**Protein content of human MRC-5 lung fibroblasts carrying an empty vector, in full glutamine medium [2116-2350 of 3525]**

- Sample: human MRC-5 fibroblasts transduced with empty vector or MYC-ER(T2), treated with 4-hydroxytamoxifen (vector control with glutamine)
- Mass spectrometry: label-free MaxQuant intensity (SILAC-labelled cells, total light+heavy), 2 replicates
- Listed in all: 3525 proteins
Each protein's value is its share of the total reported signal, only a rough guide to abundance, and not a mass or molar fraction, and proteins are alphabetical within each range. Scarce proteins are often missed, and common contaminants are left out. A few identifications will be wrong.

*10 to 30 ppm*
- ACADVL Very long-chain specific acyl-CoA dehydrogenase, mitochondrial
- ACAP2 Arf-GAP with coiled-coil, ANK repeat and PH domain-containing protein 2
- ACSL1 Long-chain-fatty-acid--CoA ligase 1
- ACSS2 Acetyl-coenzyme A synthetase, cytoplasmic
- AKAP8 A-kinase anchor protein 8
- ANKFY1 Rabankyrin-5
- ANTXR2 Anthrax toxin receptor 2
- ARGLU1 Arginine and glutamate-rich protein 1
- ARL8B ADP-ribosylation factor-like protein 8B
- ASL Argininosuccinate lyase
- ATG16L1 Autophagy-related protein 16-1
- ATP2C1 Calcium-transporting ATPase type 2C member 1
- ATP5F1C ATP synthase F(1) complex subunit gamma, mitochondrial
- ATP6V0A1 V-type proton ATPase 116 kDa subunit a 1
- ATP6V1F V-type proton ATPase subunit F
- ATXN10 Ataxin-10
- BAX Apoptosis regulator BAX
- BCL2L13 Bcl-2-like protein 13
- BLTP2 Bridge-like lipid transfer protein family member 2
- BMP2K BMP-2-inducible protein kinase
- BROX BRO1 domain-containing protein BROX
- BTAF1 TATA-binding protein-associated factor 172
- CACNA2D1 Voltage-dependent calcium channel subunit alpha-2/delta-1
- CACTIN Splicing factor Cactin
- CAMK2G/CAMK2B Calcium/calmodulin-dependent protein kinase type II subunit gamma
- CAPN5 Calpain-5
- CARHSP1 Calcium-regulated heat-stable protein 1
- CCDC50 Coiled-coil domain-containing protein 50
- CDC23 Cell division cycle protein 23 homolog
- CDCA8 Borealin
- CDK2AP1/CDK2AP2 Cyclin-dependent kinase 2-associated protein 1
- CDK6 Cyclin-dependent kinase 6
- CDK9 Cyclin-dependent kinase 9
- CHAMP1 Chromosome alignment-maintaining phosphoprotein 1
- CHERP Calcium homeostasis endoplasmic reticulum protein
- CHM Rab proteins geranylgeranyltransferase component A 1
- CLIP2 CAP-Gly domain-containing linker protein 2
- CLPTM1 Putative lipid scramblase CLPTM1
- CMBL Carboxymethylenebutenolidase homolog
- COASY Bifunctional coenzyme A synthase
- COG4 Conserved oligomeric Golgi complex subunit 4
- COL2A1 Collagen alpha-1(II) chain
- COPS7B COP9 signalosome complex subunit 7b
- COPZ2 Coatomer subunit zeta-2
- COX5A Cytochrome c oxidase subunit 5A, mitochondrial
- CRABP2 Cellular retinoic acid-binding protein 2
- CRELD2 Protein disulfide isomerase CRELD2
- CSNK1A1 Casein kinase I isoform alpha
- CSRP2 Cysteine and glycine-rich protein 2
- CYRIB CYFIP-related Rac1 interactor B
- CZIB CXXC motif containing zinc binding protein
- DAG1 Dystroglycan 1
- DAP Death-associated protein 1
- DDX27 Probable ATP-dependent RNA helicase DDX27
- DDX47 Probable ATP-dependent RNA helicase DDX47
- DNAJB12 DnaJ homolog subfamily B member 12
- DNAJB4 DnaJ homolog subfamily B member 4
- DNAJC3 DnaJ homolog subfamily C member 3
- DPF2 Zinc finger protein ubi-d4
- E5RI56 S-phase kinase-associated protein 1
- EDC4 Enhancer of mRNA-decapping protein 4
- ENOPH1 Enolase-phosphatase E1
- EPN2 Epsin-2
- ERC2 ERC protein 2
- EXOC3 Exocyst complex component 3
- EXOC6B Exocyst complex component 6B
- EXOSC9 Exosome complex component RRP45
- FABP3 Fatty acid-binding protein, heart
- FAP Prolyl endopeptidase FAP
- FAR1 Fatty acyl-CoA reductase 1
- FAT1 Protocadherin Fat 1
- FKBP2 Peptidyl-prolyl cis-trans isomerase FKBP2
- FOXK1 Forkhead box protein K1
- GABARAP/GABARAPL1 Gamma-aminobutyric acid receptor-associated protein
- GBA1 Lysosomal acid glucosylceramidase
- GCLC Glutamate--cysteine ligase catalytic subunit
- GEMIN4 Gem-associated protein 4
- GET4 Golgi to ER traffic protein 4 homolog
- GFPT2 Glutamine--fructose-6-phosphate aminotransferase [isomerizing] 2
- GID8 Glucose-induced degradation protein 8 homolog
- GNG2 Guanine nucleotide-binding protein G(I)/G(S)/G(O) subunit gamma-2
- GOPC Golgi-associated PDZ and coiled-coil motif-containing protein
- GPATCH11 G patch domain-containing protein 11
- GPX4 Phospholipid hydroperoxide glutathione peroxidase GPX4
- GTPBP1 GTP-binding protein 1
- GYS1 Glycogen [starch] synthase, muscle
- HIP1 Huntingtin-interacting protein 1
- HMBS Porphobilinogen deaminase
- HSPA14 Heat shock 70 kDa protein 14
- ILKAP Integrin-linked kinase-associated serine/threonine phosphatase 2C
- INPPL1 Phosphatidylinositol 3,4,5-trisphosphate 5-phosphatase 2
- IRF2BPL Probable E3 ubiquitin-protein ligase IRF2BPL
- IRGQ Immunity-related GTPase family Q protein
- ITCH E3 ubiquitin-protein ligase Itchy homolog
- ITGA3 Integrin alpha-3
- ITSN1 Intersectin-1
- JUN Transcription factor Jun
- KANK1 KN motif and ankyrin repeat domain-containing protein 1
- LANCL1 Glutathione S-transferase LANCL1
- LARP4 La-related protein 4
- LEMD2 LEM domain-containing protein 2
- LETM1 Mitochondrial proton/calcium exchanger protein
- LIG3 DNA ligase 3
- LNPK Endoplasmic reticulum junction formation protein lunapark
- LOXL2 Lysyl oxidase homolog 2
- LSM6 U6 snRNA-associated Sm-like protein LSm6
- MAD1L1 Mitotic spindle assembly checkpoint protein MAD1
- MAK16 Protein MAK16 homolog
- MAP4K4 Mitogen-activated protein kinase kinase kinase kinase 4
- MAPKAPK2 MAP kinase-activated protein kinase 2
- METAP1 Methionine aminopeptidase 1
- MIX23 Protein MIX23
- MKLN1 Muskelin
- MME Neprilysin
- MPI Mannose-6-phosphate isomerase
- MRPL33 Large ribosomal subunit protein bL33m
- MRPL53 Large ribosomal subunit protein mL53
- MTHFD2 Bifunctional methylenetetrahydrofolate dehydrogenase/cyclohydrolase, mitochondrial
- MTOR Serine/threonine-protein kinase mTOR
- MXRA7 Matrix-remodeling-associated protein 7
- NAA35 N-alpha-acetyltransferase 35, NatC auxiliary subunit
- NBAS NBAS subunit of NRZ tethering complex
- NCK1 SH2/SH3 adapter protein NCK1
- NCS1 Neuronal calcium sensor 1
- NDUFS3 NADH dehydrogenase [ubiquinone] iron-sulfur protein 3, mitochondrial
- NDUFV2 NADH dehydrogenase [ubiquinone] flavoprotein 2, mitochondrial
- NELFA Negative elongation factor A
- NOL11 Nucleolar protein 11
- NSA2 Ribosome biogenesis protein NSA2 homolog
- NT5DC1 5'-nucleotidase domain-containing protein 1
- NUFIP2 FMR1-interacting protein NUFIP2
- OGT UDP-N-acetylglucosamine--peptide N-acetylglucosaminyltransferase 110 kDa subunit
- PAAF1 Proteasomal ATPase-associated factor 1
- PAWR PRKC apoptosis WT1 regulator protein
- PCLAF PCNA-associated factor
- PCYOX1 Prenylcysteine oxidase 1
- PDLIM4 PDZ and LIM domain protein 4
- PFDN4 Prefoldin subunit 4
- PHAX Phosphorylated adapter RNA export protein
- PIK3C3 Phosphatidylinositol 3-kinase catalytic subunit type 3
- PITRM1 Presequence protease, mitochondrial
- PLCB3 1-phosphatidylinositol 4,5-bisphosphate phosphodiesterase beta-3
- PLK1 Serine/threonine-protein kinase PLK1
- PLOD3 Multifunctional procollagen lysine hydroxylase and glycosyltransferase LH3
- PNPT1 Polyribonucleotide nucleotidyltransferase 1, mitochondrial
- POLD3 DNA polymerase delta subunit 3
- PPAT Amidophosphoribosyltransferase
- PPIC Peptidyl-prolyl cis-trans isomerase C
- PPM1F Protein phosphatase 1F
- PPP1R10 Serine/threonine-protein phosphatase 1 regulatory subunit 10
- PPP2R1B Serine/threonine-protein phosphatase 2A 65 kDa regulatory subunit A beta isoform
- PPP4R2 Serine/threonine-protein phosphatase 4 regulatory subunit 2
- PPP4R3A Serine/threonine-protein phosphatase 4 regulatory subunit 3A
- PPP6R3 Serine/threonine-protein phosphatase 6 regulatory subunit 3
- PRAF2 PRA1 family protein 2
- PRKAG1 5'-AMP-activated protein kinase subunit gamma-1
- PRPF38B Pre-mRNA-splicing factor 38B
- PSMF1 Proteasome inhibitor PI31 subunit
- PTBP3 Polypyrimidine tract-binding protein 3
- PTRHD1 Putative peptidyl-tRNA hydrolase PTRHD1
- PUS1 Pseudouridylate synthase 1 homolog
- RAF1 RAF proto-oncogene serine/threonine-protein kinase
- RBBP9 Serine hydrolase RBBP9
- RBFOX2/RBFOX1 RNA binding protein fox-1 homolog 2
- RBM17 Splicing factor 45
- RBM26 RNA-binding protein 26
- RCN2 Reticulocalbin-2
- RFC3 Replication factor C subunit 3
- RHOG Rho-related GTP-binding protein RhoG
- RMDN3 Regulator of microtubule dynamics protein 3
- RPA2 Replication protein A 32 kDa subunit
- RPL26 Large ribosomal subunit protein uL24
- RPL37 Large ribosomal subunit protein eL37
- RPP40 Ribonuclease P protein subunit p40
- RPS6KA3 Ribosomal protein S6 kinase alpha-3
- RRAGC/RRAGD Ras-related GTP-binding protein C
- RRP15 RRP15-like protein
- RSL24D1 Probable ribosome biogenesis protein RLP24
- RTN1 Reticulon-1
- SACS Sacsin
- SCPEP1 Retinoid-inducible serine carboxypeptidase
- SDF2 Stromal cell-derived factor 2
- SDF2L1 Stromal cell-derived factor 2-like protein 1
- SDHA Succinate dehydrogenase [ubiquinone] flavoprotein subunit, mitochondrial
- SEC11A Signal peptidase complex catalytic subunit SEC11A
- SEC16A Protein transport protein Sec16A
- SEC24A Protein transport protein Sec24A
- SENP3 Sentrin-specific protease 3
- SETD3 Actin-histidine N-methyltransferase
- SH2D4A SH2 domain-containing protein 4A
- SLAIN2 SLAIN motif-containing protein 2
- SMARCB1 SWI/SNF-related matrix-associated actin-dependent regulator of chromatin subfamily B member 1
- SMC6 Structural maintenance of chromosomes protein 6
- SNX12 Sorting nexin-12
- SPART Spartin
- SPATS2 Spermatogenesis-associated serine-rich protein 2
- SS18 Protein SSXT
- STAU2 Double-stranded RNA-binding protein Staufen homolog 2
- STX7 Syntaxin-7
- SUCLG1 Succinate--CoA ligase [ADP/GDP-forming] subunit alpha, mitochondrial
- SYNJ2BP Synaptojanin-2-binding protein
- TACC1 Transforming acidic coiled-coil-containing protein 1
- TBC1D15 TBC1 domain family member 15
- TBC1D23 TBC1 domain family member 23
- TBC1D5 TBC1 domain family member 5
- THOC1 THO complex subunit 1
- THYN1 Thymocyte nuclear protein 1
- TIA1 Cytotoxic granule associated RNA binding protein TIA1
- TIMM50 Mitochondrial import inner membrane translocase subunit TIM50
- TIMM9 Mitochondrial import inner membrane translocase subunit Tim9
- TMA16 Translation machinery-associated protein 16
- TNPO2 Transportin-2
- TOM1L2 TOM1-like protein 2
- TOMM7 Mitochondrial import receptor subunit TOM7 homolog
- TOR1AIP2 Torsin-1A-interacting protein 2
- TRIO Triple functional domain protein
- TRIP11 Thyroid receptor-interacting protein 11
- TTC9C Tetratricopeptide repeat protein 9C
- UAP1L1 UDP-N-acetylhexosamine pyrophosphorylase-like protein 1
- UBE2Q1 Ubiquitin-conjugating enzyme E2 Q1
- UBXN7 UBX domain-containing protein 7
- UPF3B Regulator of nonsense transcripts 3B
- URI1 Unconventional prefoldin RPB5 interactor 1
- USP24 Ubiquitin carboxyl-terminal hydrolase 24
- USP47 Ubiquitin carboxyl-terminal hydrolase 47
- VPS11 Vacuolar protein sorting-associated protein 11 homolog
- VPS16 Vacuolar protein sorting-associated protein 16 homolog
- VPS33B Vacuolar protein sorting-associated protein 33B
- VPS53 Vacuolar protein sorting-associated protein 53 homolog
- WASL Actin nucleation-promoting factor WASL
- XRN1 5'-3' exoribonuclease 1
- YIF1A Protein YIF1A
- YTHDC1 YTH domain-containing protein 1
- ZC3H7A Zinc finger CCCH domain-containing protein 7A
- ZNF598 E3 ubiquitin-protein ligase ZNF598